**Putrescine (entries 1 to 236 of 473)**

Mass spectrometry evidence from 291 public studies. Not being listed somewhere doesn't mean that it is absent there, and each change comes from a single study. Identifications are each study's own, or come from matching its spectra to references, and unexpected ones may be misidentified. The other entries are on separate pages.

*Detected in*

  liver (Mus musculus) | 15 studies
  blood serum (Mus musculus) | 14 studies
  blood plasma (Mus musculus) | 13 studies
  blood plasma (Homo sapiens) | 8 studies
  feces (Homo sapiens) | 8 studies
  cecal contents (Mus musculus) | 8 studies
  blood serum (Homo sapiens) | 7 studies
  cultured cells (Escherichia coli) | 6 studies
  heart (Mus musculus) | 6 studies
  kidney (Mus musculus) | 5 studies
  lung (Mus musculus) | 5 studies
  gastrocnemius muscle (Mus musculus) | 5 studies
  bone marrow-derived macrophages (Mus musculus) | 5 studies
  liver (Rattus norvegicus) | 5 studies
  urine (Homo sapiens) | 4 studies
  feces (Mus musculus) | 4 studies
  cultured cells (Saccharomyces cerevisiae) | 4 studies
  feces (microbial community with Homo sapiens) | 4 studies
  skeletal muscle (Bos taurus) | 3 studies
  liver (Homo sapiens) | 3 studies
  leaf (Lactuca sativa) | 3 studies
  brain (Mus musculus) | 3 studies
  blood serum (Rattus norvegicus) | 3 studies
  hippocampus (Rattus norvegicus) | 3 studies
  cultured cells (Salmonella enterica) | 3 studies
  leaf (Arabidopsis thaliana) | 2 studies
  cultured cells (Fusobacterium nucleatum) | 2 studies
  breast cancer cell lines (Homo sapiens) | 2 studies
  kidney cancer cell lines (Homo sapiens) | 2 studies
  liver cancer cell lines (Homo sapiens) | 2 studies
  prostate cancer cell lines (Homo sapiens) | 2 studies
  A549 cells (Homo sapiens) | 2 studies
  cerebrospinal fluid (Homo sapiens) | 2 studies
  saliva (Homo sapiens) | 2 studies
  pluripotent stem cells (Homo sapiens) | 2 studies
  multiple myeloma cells (Homo sapiens) | 2 studies
  red blood cells (Homo sapiens) | 2 studies
  MDA-MB-231 cells (Homo sapiens) | 2 studies
  A375 cells (Homo sapiens) | 2 studies
  embryo (Hordeum vulgare) | 2 studies
  small intestine contents (Mus musculus) | 2 studies
  heart ventricle (Mus musculus) | 2 studies
  brown adipose tissue (Mus musculus) | 2 studies
  peritoneal macrophages (Mus musculus) | 2 studies
  spleen (Mus musculus) | 2 studies
  cecum (Mus musculus) | 2 studies
  cerebral cortex (Mus musculus) | 2 studies
  hippocampus (Mus musculus) | 2 studies
  colon contents (Mus musculus) | 2 studies
  right ventricle (Rattus norvegicus) | 2 studies
  leaf (Zea mays) | 2 studies
  feces (microbial community with Mus musculus) | 2 studies
  eggs (Aedes albopictus) | 1 study
  edible part (Allium cepa) | 1 study
  whole animal (Aphaenogaster picea) | 1 study
  shoot (Arabidopsis thaliana) | 1 study
  seedling (Arabidopsis thaliana) | 1 study
  seedling shoots (Arabidopsis thaliana) | 1 study
  inflorescence (Arabidopsis thaliana) | 1 study
  root (Arabidopsis thaliana) | 1 study
  cultured cells (Auxenochlorella protothecoides) | 1 study
  cultured cells (Beauveria bassiana) | 1 study
  edible part (Beta vulgaris) | 1 study
  blood serum (Bos taurus) | 1 study
  blood plasma (Bos taurus) | 1 study
  uterine fluid (Bos taurus) | 1 study
  hypocotyl explant (Brassica napus) | 1 study
  whole animal (Caenorhabditis elegans) | 1 study
  ileum (Canis lupus familiaris) | 1 study
  colon (Canis lupus familiaris) | 1 study
  rectum (Canis lupus familiaris) | 1 study
  blood serum (Canis lupus familiaris) | 1 study
  MDCK cells (Canis lupus familiaris) | 1 study
  blood plasma (Capra hircus) | 1 study
  edible part (Capsicum annuum) | 1 study
  whole larvae (Centroptilum triangulifer) | 1 study
  cultured cells (Chlamydomonas reinhardtii) | 1 study
  mother bulb (Corydalis yanhusuo) | 1 study
  son bulb (Corydalis yanhusuo) | 1 study
  edible part (Daucus carota) | 1 study
  whole body (Drosophila melanogaster) | 1 study
  head (Drosophila melanogaster) | 1 study
  whole body (Drosophila pseudoobscura) | 1 study
  whole body (Drosophila sechellia) | 1 study
  whole body (Drosophila simulans) | 1 study
  larva (Duponchelia fovealis) | 1 study
  larva (Duponchelia fovealis with Beauveria bassiana) | 1 study
  cultured cells (Eggerthella lenta) | 1 study
  fruit (Eriobotrya japonica) | 1 study
  feces (Felis catus) | 1 study
  fruit (Fragaria x ananassa) | 1 study
  cultured cells (Haemophilus influenzae) | 1 study
  latex (Hevea brasiliensis) | 1 study
  autonomic ganglia cancer cell lines (Homo sapiens) | 1 study
  biliary tract cancer cell lines (Homo sapiens) | 1 study
  bone cancer cell lines (Homo sapiens) | 1 study
  central nervous system cancer cell lines (Homo sapiens) | 1 study
  endometrium cancer cell lines (Homo sapiens) | 1 study
  haematopoietic and lymphoid cancer cell lines (Homo sapiens) | 1 study
  large intestine cancer cell lines (Homo sapiens) | 1 study
  lung cancer cell lines (Homo sapiens) | 1 study
  esophagus cancer cell lines (Homo sapiens) | 1 study
  ovary cancer cell lines (Homo sapiens) | 1 study
  pancreas cancer cell lines (Homo sapiens) | 1 study
  pleura cancer cell lines (Homo sapiens) | 1 study
  salivary gland cancer cell lines (Homo sapiens) | 1 study
  skin cancer cell lines (Homo sapiens) | 1 study
  soft tissue cancer cell lines (Homo sapiens) | 1 study
  stomach cancer cell lines (Homo sapiens) | 1 study
  thyroid cancer cells (Homo sapiens) | 1 study
  upper aerodigestive tract cancer cell lines (Homo sapiens) | 1 study
  urinary tract cancer cells (Homo sapiens) | 1 study
  A549 cells (Homo sapiens with Rickettsia parkeri) | 1 study
  MDA-MB-468 cells (Homo sapiens) | 1 study
  scalp (Homo sapiens) | 1 study
  glioblastoma stem cells (Homo sapiens) | 1 study
  keratinocytes (Homo sapiens) | 1 study
  prostate (Homo sapiens) | 1 study
  HT-29 cells (Homo sapiens) | 1 study
  PC-3 cells (Homo sapiens) | 1 study
  HepG2 cells (Homo sapiens) | 1 study
  AML cell lines (Homo sapiens) | 1 study
  B-cell ALL cell lines (Homo sapiens) | 1 study
  B-cell lymphoma cell lines (Homo sapiens) | 1 study
  CML cell lines (Homo sapiens) | 1 study
  Ewing sarcoma cell lines (Homo sapiens) | 1 study
  T-cell ALL cell lines (Homo sapiens) | 1 study
  T-cell lymphoma cell lines (Homo sapiens) | 1 study
  bile duct cancer cell lines (Homo sapiens) | 1 study
  chondrosarcoma cell lines (Homo sapiens) | 1 study
  colorectal cancer cell lines (Homo sapiens) | 1 study
  endometrial cancer cell lines (Homo sapiens) | 1 study
  esophageal cancer cell lines (Homo sapiens) | 1 study
  glioma cells (Homo sapiens) | 1 study
  other leukemia cell lines (Homo sapiens) | 1 study
  NSCLC cell lines (Homo sapiens) | 1 study
  small cell lung cancer cells (Homo sapiens) | 1 study
  Burkitt lymphoma cell lines (Homo sapiens) | 1 study
  diffuse large B-cell lymphoma cell lines (Homo sapiens) | 1 study
  Hodgkin lymphoma cell lines (Homo sapiens) | 1 study
  medulloblastoma cell lines (Homo sapiens) | 1 study
  melanoma cell lines (Homo sapiens) | 1 study
  mesothelioma cell lines (Homo sapiens) | 1 study
  neuroblastoma cell lines (Homo sapiens) | 1 study
  osteosarcoma cell lines (Homo sapiens) | 1 study
  ovarian cancer cell lines (Homo sapiens) | 1 study
  pancreatic cancer cell lines (Homo sapiens) | 1 study
  K562 cells (Homo sapiens) | 1 study
  feces (Homo sapiens with microbial community) | 1 study
  OVCAR-8 cells (Homo sapiens) | 1 study
  NCI/ADR-RES cells (Homo sapiens) | 1 study
  MCF7 cells (Homo sapiens) | 1 study
  jejunum lumen (Homo sapiens) | 1 study
  melanoma xenograft tumor (Homo sapiens with Mus musculus) | 1 study
  induced pluripotent stem cells (Homo sapiens) | 1 study
  lung progenitor cells (Homo sapiens) | 1 study
  xenograft tumor (Homo sapiens with Mus musculus) | 1 study
  induced neurons (Homo sapiens) | 1 study
  thyroid (Homo sapiens) | 1 study
  hPSC-derived Schwann cells (Homo sapiens) | 1 study
  fallopian tube epithelial cells (Homo sapiens) | 1 study
  cerebellum (Homo sapiens) | 1 study
  inferior temporal gyrus (Homo sapiens) | 1 study
  peripheral blood mononuclear cells (Homo sapiens) | 1 study
  tumor-associated myeloid cells (Homo sapiens) | 1 study
  rectal tumor (Homo sapiens) | 1 study
  glioblastoma cells (Homo sapiens) | 1 study
  JHOC-5 cells (Homo sapiens) | 1 study
  MDA-MB-453 cells (Homo sapiens) | 1 study
  T cells (Homo sapiens) | 1 study
  MIA PaCa-2 cells (Homo sapiens) | 1 study
  HEK293 cells (Homo sapiens) | 1 study
  vitreous humor (Homo sapiens) | 1 study
  A375-VR cells (Homo sapiens) | 1 study
  HEK293T cells (Homo sapiens) | 1 study
  red blood cells (Homo sapiens with Babesia divergens) | 1 study
  IMR-90 cells (Homo sapiens) | 1 study
  A-498 cells (Homo sapiens) | 1 study
  UMRC-2 cells (Homo sapiens) | 1 study
  UMRC-6 cells (Homo sapiens) | 1 study
  MDS-L cells (Homo sapiens) | 1 study
  shoot (Hordeum vulgare) | 1 study
  edible part (Lactuca sativa) | 1 study
  pupa (Megachile rotundata) | 1 study
  brain (Mesocricetus auratus) | 1 study
  cecal contents (Mesocricetus auratus) | 1 study
  juvenile (Metacarcinus magister) | 1 study
  blood plasma (Mirounga angustirostris) | 1 study
  cultured cells (Mortierella alpina) | 1 study
  duodenum content (Mus musculus) | 1 study
  bone marrow (Mus musculus) | 1 study
  hindbrain (Mus musculus) | 1 study
  feces (Mus musculus with Bacteroides acidifaciens) | 1 study
  feces (Mus musculus with Clostridia) | 1 study
  feces (Mus musculus with Escherichia coli) | 1 study
  glioblastoma neurospheres (Mus musculus) | 1 study
  hypothalamus (Mus musculus) | 1 study
  nucleus accumbens (Mus musculus) | 1 study
  cecal contents (Mus musculus with Clostridioides difficile) | 1 study
  CD8+ T cells (Mus musculus) | 1 study
  quadriceps muscle (Mus musculus) | 1 study
  cecal contents (Mus musculus with Clostridium sporogenes) | 1 study
  feces (Mus musculus with Clostridium sporogenes) | 1 study
  urine (Mus musculus) | 1 study
  cecal contents (Mus musculus with Bacteroides thetaiotaomicron with Clostridium sporogenes with Escherichia coli) | 1 study
  cecal contents (Mus musculus with Bacteroides thetaiotaomicron with Clostridium sporogenes with Escherichia coli with Clostridioides difficile) | 1 study
  cecal contents (Mus musculus with Bacteroides thetaiotaomicron with Collinsella aerofaciens with Eubacterium rectale with Parabacteroides distasonis with Edwardsiella tarda) | 1 study
  cecal contents (Mus musculus with Anaerostipes sp.) | 1 study
  cecal contents (Mus musculus with Citrobacter portucalensis) | 1 study
  feces (Mus musculus with Bacteroides thetaiotaomicron with Collinsella aerofaciens with Eubacterium rectale with Parabacteroides distasonis with Edwardsiella tarda) | 1 study
  feces (Mus musculus with Anaerostipes sp.) | 1 study
  feces (Mus musculus with Citrobacter portucalensis) | 1 study
  blood serum (Mus musculus with Anaerostipes sp.) | 1 study
  blood serum (Mus musculus with Citrobacter portucalensis) | 1 study
  urine (Mus musculus with Citrobacter portucalensis) | 1 study
  blood serum (Mus musculus with Bacteroides thetaiotaomicron with Collinsella aerofaciens with Eubacterium rectale with Parabacteroides distasonis with Edwardsiella tarda) | 1 study
  blood serum (Mus musculus with Bacteroides thetaiotaomicron) | 1 study
  blood serum (Mus musculus with Clostridium sporogenes) | 1 study
  urine (Mus musculus with Clostridium sporogenes) | 1 study
  blood plasma (Mus musculus with Plasmodium chabaudi) | 1 study
  macrophages (Mus musculus) | 1 study
  macrophages (Mus musculus with Homo sapiens) | 1 study
  peritoneal macrophages (Mus musculus with Homo sapiens) | 1 study
  red blood cells (Mus musculus) | 1 study
  duodenum (Mus musculus) | 1 study
  colon (Mus musculus) | 1 study
  skeletal muscle (tibialis anterior) (Mus musculus) | 1 study
  skeletal muscle (upper arm) (Mus musculus) | 1 study
  4T1 cells (Mus musculus) | 1 study
  cecum (Mus musculus with Escherichia coli) | 1 study
  cecum (Mus musculus with microbial community) | 1 study
  skeletal muscle (Mus musculus) | 1 study
  subcutaneous adipose tissue (Mus musculus) | 1 study
  spleen B cells (Mus musculus) | 1 study
  hypothalamus neurons (Mus musculus) | 1 study
  tumor-associated myeloid cells (Mus musculus) | 1 study